Eukaryotic translation initiation factor 2 subunit 1 (EGM_16746) in Macaca fascicularis

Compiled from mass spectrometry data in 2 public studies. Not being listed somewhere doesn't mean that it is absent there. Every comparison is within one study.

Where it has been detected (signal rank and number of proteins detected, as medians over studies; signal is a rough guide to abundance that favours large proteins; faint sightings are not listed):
liver [#900 of 4300 (1 study)]
cerebral cortex [#1700 of 5300 (1 study)]
spinal cord [#1900 of 5200 (1 study)]